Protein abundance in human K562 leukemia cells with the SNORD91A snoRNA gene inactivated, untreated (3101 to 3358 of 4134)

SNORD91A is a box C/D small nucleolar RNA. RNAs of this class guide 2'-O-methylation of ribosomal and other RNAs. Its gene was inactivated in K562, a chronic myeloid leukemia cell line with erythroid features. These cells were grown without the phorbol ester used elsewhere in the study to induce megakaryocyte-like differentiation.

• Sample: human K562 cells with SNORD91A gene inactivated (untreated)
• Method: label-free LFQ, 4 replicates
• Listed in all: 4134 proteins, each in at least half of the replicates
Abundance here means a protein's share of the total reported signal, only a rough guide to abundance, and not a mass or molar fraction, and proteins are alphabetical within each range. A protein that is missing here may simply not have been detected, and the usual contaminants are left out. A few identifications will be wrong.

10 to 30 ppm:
Protein AAR2 homolog (AAR2) [Q9Y312]; Palmitoyl-protein thioesterase ABHD10, mitochondrial (ABHD10) [Q9NUJ1]; BRISC complex subunit Abraxas 2 (ABRAXAS2) [Q15018]; 3-ketoacyl-CoA thiolase, mitochondrial (ACAA2) [P42765]; Long-chain-fatty-acid--CoA ligase 1 (ACSL1) [P33121]; ATPase family gene 2 protein homolog B (AFG2B) [Q9BVQ7]; Arf-GAP with GTPase, ANK repeat and PH domain-containing protein 3 (AGAP3) [Q96P47]; 1-acyl-sn-glycerol-3-phosphate acyltransferase epsilon (AGPAT5) [Q9NUQ2]; Aldo-keto reductase family 1 member B1 (AKR1B1) [P15121]; Proline-rich AKT1 substrate 1 (AKT1S1) [Q96B36]; Anaphase-promoting complex subunit 10 (ANAPC10) [Q9UM13]; Anaphase-promoting complex subunit 16 (ANAPC16) [Q96DE5]; Anaphase-promoting complex subunit 4 (ANAPC4) [Q9UJX5]; Ankyrin repeat domain-containing protein 17 (ANKRD17) [O75179]; Anillin (ANLN) [Q9NQW6]; Arf-GAP with Rho-GAP domain, ANK repeat and PH domain-containing protein 1 (ARAP1) [Q96P48]; Rho GTPase-activating protein 4 (ARHGAP4) [P98171]; ADP-ribosylation factor-like protein 6-interacting protein 6 (ARL6IP6) [Q8N6S5]; Armadillo repeat-containing protein 10 (ARMC10) [Q8N2F6]; Tether containing UBX domain for GLUT4 (ASPSCR1) [Q9BZE9]; ATPase family AAA domain-containing protein 2 (ATAD2) [Q6PL18]; V-type proton ATPase subunit F (ATP6V1F) [Q16864]; Late secretory pathway protein AVL9 homolog (AVL9) [Q8NBF6]; Biogenesis of lysosome-related organelles complex 1 subunit 3 (BLOC1S3) [Q6QNY0]; Biorientation of chromosomes in cell division protein 1-like 1 (BOD1L1) [Q8NFC6]; Bromodomain-containing protein 2 (BRD2) [P25440]; TATA-binding protein-associated factor 172 (BTAF1) [O14981]; Mitotic checkpoint serine/threonine-protein kinase BUB1 beta (BUB1B) [O60566]; UPF0696 protein C11orf68 (C11orf68) [Q9H3H3].
UPF0489 protein C5orf22 (C5orf22) [Q49AR2]; Calpain-15 (CAPN15) [O75808]; Calpain-7 (CAPN7) [Q9Y6W3]; E3 ubiquitin-protein ligase CBL (CBL) [P22681]; Coiled-coil domain-containing protein 25 (CCDC25) [Q86WR0]; Coiled-coil domain-containing protein 43 (CCDC43) [Q96MW1]; Thyroid transcription factor 1-associated protein 26 (CCDC59) [Q9P031]; Vacuolar fusion protein CCZ1 homolog B (CCZ1B/CCZ1) [P86790]; Codanin-1 (CDAN1) [Q8IWY9]; Cell division cycle protein 23 homolog (CDC23) [Q9UJX2]; Serine/threonine-protein kinase MRCK alpha (CDC42BPA) [Q5VT25]; Borealin (CDCA8) [Q53HL2]; CDKN2A-interacting protein (CDKN2AIP) [Q9NXV6]; Chromosome alignment-maintaining phosphoprotein 1 (CHAMP1) [Q96JM3]; Chromodomain-helicase-DNA-binding protein 1-like (CHD1L) [Q86WJ1]; Serine/threonine-protein kinase Chk1 (CHEK1) [O14757]; Chromatin accessibility complex protein 1 (CHRAC1) [Q9NRG0]; Polyribonucleotide 5'-hydroxyl-kinase Clp1 (CLP1) [Q92989]; Putative lipid scramblase CLPTM1 (CLPTM1) [O96005]; Conserved oligomeric Golgi complex subunit 7 (COG7) [P83436]; Procollagen galactosyltransferase 2 (COLGALT2) [Q8IYK4]; Atypical kinase COQ8A, mitochondrial (COQ8A) [Q8NI60]; Cytochrome c oxidase subunit 7A2-like, mitochondrial (COX7A2L) [O14548]; Carboxypeptidase D (CPD) [O75976]; Transcriptional repressor CTCF (CTCF) [P49711]; Cytoplasmic tRNA 2-thiolation protein 1 (CTU1) [Q7Z7A3]; Protein CUSTOS (CUSTOS) [Q96C57]; CWF19-like protein 1 (CWF19L1) [Q69YN2]; DDB1- and CUL4-associated factor 8 (DCAF8) [Q5TAQ9].
Putative hydrolase DDAH2 (DDAH2) [O95865]; ATP-dependent DNA helicase DDX31 (DDX31) [Q9H8H2]; Derlin-1 (DERL1) [Q9BUN8]; Decreased expression in renal and prostate cancer protein (DERPC) [P0CG12]; Putative ATP-dependent RNA helicase DHX57 (DHX57) [Q6P158]; DNA methyltransferase 1-associated protein 1 (DMAP1) [Q9NPF5]; DnaJ homolog subfamily B member 4 (DNAJB4) [Q9UDY4]; 2-(3-amino-3-carboxypropyl)histidine synthase subunit 2 (DPH2) [Q9BQC3]; ETS-related transcription factor Elf-1 (ELF1) [P32519]; RNA polymerase II elongation factor ELL (ELL) [P55199]; Echinoderm microtubule-associated protein-like 3 (EML3) [Q32P44]; General transcription and DNA repair factor IIH helicase/translocase subunit XPB (ERCC3) [P19447]; DNA excision repair protein ERCC-6-like (ERCC6L) [Q2NKX8]; Endoplasmic reticulum-Golgi intermediate compartment protein 1 (ERGIC1) [Q969X5]; Endoplasmic reticulum-Golgi intermediate compartment protein 2 (ERGIC2) [Q96RQ1]; Endoplasmic reticulum metallopeptidase 1 (ERMP1) [Q7Z2K6]; ESF1 homolog (ESF1) [Q9H501]; Exocyst complex component 3 (EXOC3) [O60645]; Exocyst complex component 5 (EXOC5) [O00471]; Exocyst complex component 7 (EXOC7) [Q9UPT5]; Exocyst complex component 8 (EXOC8) [Q8IYI6]; Fatty acid desaturase 3 (FADS3) [Q9Y5Q0]; Constitutive coactivator of peroxisome proliferator-activated receptor gamma (FAM120B) [Q96EK7]; Glycosaminoglycan xylosylkinase (FAM20B) [O75063]; Fanconi anemia group D2 protein (FANCD2) [Q9BXW9]; F-box only protein 22 (FBXO22) [Q8NEZ5]; tRNA (cytidine(32)/guanosine(34)-2'-O)-methyltransferase (FTSJ1) [Q9UET6]; FUN14 domain-containing protein 2 (FUNDC2) [Q9BWH2]; GA-binding protein alpha chain (GABPA) [Q06546].
ADP-ribosylation factor-binding protein GGA3 (GGA3) [Q9NZ52]; DNA replication complex GINS protein PSF3 (GINS3) [Q9BRX5]; mRNA export factor GLE1 (GLE1) [Q53GS7]; GDP-mannose 4,6 dehydratase (GMDS) [O60547]; Mannose-1-phosphate guanylyltransferase catalytic subunit beta (GMPPB) [Q9Y5P6]; GMP reductase 2 (GMPR2) [Q9P2T1]; Bifunctional UDP-N-acetylglucosamine 2-epimerase/N-acetylmannosamine kinase (GNE) [Q9Y223]; Vesicle transport protein GOT1B (GOLT1B) [Q9Y3E0]; Golgi SNAP receptor complex member 2 (GOSR2) [O14653]; Glycogen synthase kinase-3 beta (GSK3B) [P49841]; General transcription factor 3C polypeptide 2 (GTF3C2) [Q8WUA4]; GTP-binding protein 10 (GTPBP10) [A4D1E9]; GTP-binding protein 2 (GTPBP2) [Q9BX10]; Histone H2B type 1-A (H2BC1) [Q96A08]; HAUS augmin-like complex subunit 5 (HAUS5) [O94927]; Haloacid dehalogenase-like hydrolase domain-containing 5 (HDHD5) [Q9BXW7]; HEAT repeat-containing protein 3 (HEATR3) [Q7Z4Q2]; Huntingtin-interacting protein 1-related protein (HIP1R) [O75146]; NF-kappa-B essential modulator (IKBKG) [Q9Y6K9]; Integrator complex subunit 14 (INTS14) [Q96SY0]; Integrator complex subunit 2 (INTS2) [Q9H0H0]; Integrator complex subunit 5 (INTS5) [Q6P9B9]; IQ motif and SEC7 domain-containing protein 1 (IQSEC1) [Q6DN90]; Iron-responsive element-binding protein 2 (IREB2) [P48200]; E3 ubiquitin-protein ligase KCMF1 (KCMF1) [Q9P0J7]; Kinesin-like protein KIF20A (KIF20A) [O95235]; Kinesin-like protein KIF21A (KIF21A) [Q7Z4S6]; Small kinetochore-associated protein (KNSTRN) [Q9Y448]; LanC-like protein 2 (LANCL2) [Q9NS86].
Lipoyl synthase, mitochondrial (LIAS) [O43766]; LIM domain-containing protein 1 (LIMD1) [Q9UGP4]; Endoplasmic reticulum junction formation protein lunapark (LNPK) [Q9C0E8]; RRM domain-containing protein (M0QYT0); Melanoma-associated antigen B1 (MAGEB1) [P43366]; Melanoma-associated antigen D2 (MAGED2) [Q9UNF1]; Mitogen-activated protein kinase 3 (MAPK3) [P27361]; Enoyl-[acyl-carrier-protein] reductase, mitochondrial (MECR) [Q9BV79]; Mediator of RNA polymerase II transcription subunit 20 (MED20) [Q9H944]; Myocyte-specific enhancer factor 2C (MEF2C) [Q06413]; Lactadherin (MFGE8) [Q08431]; Transport and Golgi organization protein 1 homolog (MIA3) [Q5JRA6]; E3 ubiquitin-protein ligase MIB1 (MIB1) [Q86YT6]; Muskelin (MKLN1) [Q9UL63]; Protein ENL (MLLT1) [Q03111]; CDK-activating kinase assembly factor MAT1 (MNAT1) [P51948]; DNA-3-methyladenine glycosylase (MPG) [P29372]; MRG/MORF4L-binding protein (MRGBP) [Q9NV56]; Large ribosomal subunit protein bL35m (MRPL35) [Q9NZE8]; Large ribosomal subunit protein mL48 (MRPL48) [Q96GC5]; Large ribosomal subunit protein mL50 (MRPL50) [Q8N5N7]; Small ribosomal subunit protein bS16m (MRPS16) [Q9Y3D3]; Small ribosomal subunit protein uS3m (MRPS24) [Q96EL2]; Protein misato homolog 1 (MSTO1) [Q9BUK6]; Mevalonate kinase (MVK) [Q03426]; N-acetyl-D-glucosamine kinase (NAGK) [Q9UJ70]; Condensin-2 complex subunit G2 (NCAPG2) [Q86XI2]; SH2/SH3 adapter protein NCK1 (NCK1) [P16333]; NADH dehydrogenase [ubiquinone] 1 alpha subcomplex subunit 7 (NDUFA7) [O95182].
Negative elongation factor B (NELFB) [Q8WX92]; Transcription factor NF-E2 45 kDa subunit (NFE2) [Q16621]; Protein NipSnap homolog 3A (NIPSNAP3A) [Q9UFN0]; Nicotinamide/nicotinic acid mononucleotide adenylyltransferase 1 (NMNAT1) [Q9HAN9]; Nostrin (NOSTRIN) [Q8IVI9]; NPC intracellular cholesterol transporter 1 (NPC1) [O15118]; COUP transcription factor 2 (NR2F2/NR2F1) [P24468]; 5'-nucleotidase domain-containing protein 2 (NT5DC2) [Q9H857]; Acyl-coenzyme A diphosphatase NUDT19 (NUDT19) [A8MXV4]; Nucleoporin NUP42 (NUP42) [O15504]; Nucleolar and spindle-associated protein 1 (NUSAP1) [Q9BXS6]; Protein PALS2 (PALS2) [Q9NZW5]; Beta-parvin (PARVB) [Q9HBI1]; Pre-mRNA cleavage complex 2 protein Pcf11 (PCF11) [O94913]; Period circadian protein homolog 3 (PER3) [P56645]; Prefoldin subunit 4 (PFDN4) [Q9NQP4]; 6-phosphofructo-2-kinase/fructose-2,6-bisphosphatase 2 (PFKFB2) [O60825]; Phosphorylated adapter RNA export protein (PHAX) [Q9H814]; Phosphorylase b kinase regulatory subunit beta (PHKB) [Q93100]; Phosphatidylinositol 3-kinase catalytic subunit type 3 (PIK3C3) [Q8NEB9]; Phosphatidylinositol 3-kinase regulatory subunit alpha (PIK3R1) [P27986]; Phosphoinositide 3-kinase regulatory subunit 4 (PIK3R4) [Q99570]; 1-phosphatidylinositol 4,5-bisphosphate phosphodiesterase gamma-1 (PLCG1) [P19174]; Pleckstrin homology domain-containing family F member 1 (PLEKHF1) [Q96S99]; Pyridoxal phosphate homeostasis protein (PLPBP) [O94903]; Bifunctional polynucleotide phosphatase/kinase (PNKP) [Q96T60]; DNA polymerase epsilon subunit 2 (POLE2) [P56282]; DNA-directed RNA polymerase III subunit RPC2 (POLR3B) [Q9NW08]; DNA-directed RNA polymerase III subunit RPC5 (POLR3E) [Q9NVU0].
Nuclear envelope pore membrane protein POM 121C (POM121C/POM121) [A8CG34]; Periphilin-1 (PPHLN1) [Q8NEY8]; Protein phosphatase 1A (PPM1A) [P35813]; Prolyl endopeptidase-like (PREPL) [Q4J6C6]; Serine/threonine-protein kinase D2 (PRKD2) [Q9BZL6]; Protein arginine N-methyltransferase 7 (PRMT7) [Q9NVM4]; Mitochondrial ribonuclease P catalytic subunit (PRORP) [O15091]; Partner of Y14 and mago (PYM1) [Q9BRP8]; Guanine nucleotide exchange factor for Rab-3A (RAB3IL1) [Q8TBN0]; Geranylgeranyl transferase type-2 subunit alpha (RABGGTA) [Q92696]; Rap1 GTPase-GDP dissociation stimulator 1 (RAP1GDS1) [P52306]; RNA-binding protein 26 (RBM26) [Q5T8P6]; RNA-binding protein 5 (RBM5) [P52756]; RNA-binding protein 6 (RBM6) [P78332]; RCC1-like G exchanging factor-like protein (RCC1L) [Q96I51]; CapZ-interacting protein (RCSD1) [Q6JBY9]; Retinol dehydrogenase 14 (RDH14) [Q9HBH5]; Receptor expression-enhancing protein 5 (REEP5) [Q00765]; Ribosomal oxygenase 2 (RIOX2) [Q8IUF8]; Regulator of microtubule dynamics protein 1 (RMDN1) [Q96DB5]; RING finger protein 214 (RNF214) [Q8ND24]; Regulatory-associated protein of mTOR (RPTOR) [Q8N122]; Splicing factor, suppressor of white-apricot homolog (SFSWAP) [Q12872]; Signal-induced proliferation-associated protein 1 (SIPA1) [Q96FS4]; NAD-dependent protein deacetylase sirtuin-1 (SIRT1) [Q96EB6]; Reduced folate transporter (SLC19A1) [P41440]; Mitochondrial ornithine transporter 1 (SLC25A15) [Q9Y619]; Peroxisomal membrane protein PMP34 (SLC25A17) [O43808]; Mitochondrial thiamine pyrophosphate carrier (SLC25A19) [Q9HC21].
Adenosine 3'-phospho 5'-phosphosulfate transporter 1 (SLC35B2) [Q8TB61]; Solute carrier family 35 member E1 (SLC35E1) [Q96K37]; Solute carrier family 35 member F6 (SLC35F6) [Q8N357]; Equilibrative nucleobase transporter 1 (SLC43A3) [Q8NBI5]; Mothers against decapentaplegic homolog 3 (SMAD3) [P84022]; Nonsense-mediated mRNA decay factor SMG9 (SMG9) [Q9H0W8]; Histone-lysine N-methyltransferase SMYD3 (SMYD3) [Q9H7B4]; Msx2-interacting protein (SPEN) [Q96T58]; Spatacsin (SPG11) [Q96JI7]; Signal transducing adapter molecule 2 (STAM2) [O75886]; Signal transducer and activator of transcription 2 (STAT2) [P52630]; Serine/threonine-protein kinase 38 (STK38) [Q15208]; Serine/threonine-protein kinase 4 (STK4) [Q13043]; Syntaxin-18 (STX18) [Q9P2W9]; Syntaxin-binding protein 1 (STXBP1) [P61764]; Deoxyribonuclease TATDN1 (TATDN1) [Q6P1N9]; TBC1 domain family member 5 (TBC1D5) [Q92609]; TRPM8 channel-associated factor 1 (TCAF1) [Q9Y4C2]; Dimethyladenosine transferase 2, mitochondrial (TFB2M) [Q9H5Q4]; tRNA (32-2'-O)-methyltransferase regulator THADA (THADA) [Q6YHU6]; Acyl-coenzyme A thioesterase THEM4 (THEM4) [Q5T1C6]; Mitochondrial import inner membrane translocase subunit Tim13 (TIMM13) [Q9Y5L4]; Metalloproteinase inhibitor 1 (TIMP1) [P01033]; Tight junction protein 2 (TJP2) [Q9UDY2]; Protein lifeguard 3 (TMBIM1) [Q969X1]; Protein TMED8 (TMED8) [Q6PL24]; Toll-interacting protein (TOLLIP) [Q9H0E2]; Mitochondrial import receptor subunit TOM22 homolog (TOMM22) [Q9NS69]; Torsin-1B (TOR1B) [O14657].
EKC/KEOPS complex subunit TPRKB (TPRKB) [Q9Y3C4]; Trafficking protein particle complex subunit 11 (TRAPPC11) [Q7Z392]; Trafficking protein particle complex subunit 4 (TRAPPC4) [Q9Y296]; Cdc42-interacting protein 4 (TRIP10) [Q15642]; tRNA (adenine(58)-N(1))-methyltransferase catalytic subunit TRMT61A (TRMT61A) [Q96FX7]; Transformation/transcription domain-associated protein (TRRAP) [Q9Y4A5]; Transcription termination factor 2 (TTF2) [Q9UNY4]; Ubiquitin-protein ligase E3C (UBE3C) [Q15386]; E3 ubiquitin-protein ligase UBR3 (UBR3) [Q6ZT12]; UBX domain-containing protein 6 (UBXN6) [Q9BZV1]; Regulator of nonsense transcripts 2 (UPF2) [Q9HAU5]; Regulator of nonsense transcripts 3B (UPF3B) [Q9BZI7]; Ubiquitin carboxyl-terminal hydrolase 3 (USP3) [Q9Y6I4]; Vesicle-associated membrane protein 3 (VAMP3/VAMP2) [Q15836]; Deubiquitinating protein VCPIP1 (VCPIP1) [Q96JH7]; Vacuolar protein sorting-associated protein 33A (VPS33A) [Q96AX1]; WASH complex subunit 5 (WASHC5) [Q12768]; Serine/threonine-protein kinase WNK1 (WNK1) [Q9H4A3]; Solute carrier family 53 member 1 (XPR1) [Q9UBH6]; Protein YIPF3 (YIPF3) [Q9GZM5]; Protein YIPF6 (YIPF6) [Q96EC8]; Protein yippee-like 5 (YPEL5) [P62699]; YTH domain-containing family protein 1 (YTHDF1) [Q9BYJ9]; Palmitoyltransferase ZDHHC3 (ZDHHC3) [Q9NYG2]; Zinc finger protein-like 1 (ZFPL1) [O95159]; E3 SUMO-protein ligase ZNF451 (ZNF451) [Q9Y4E5].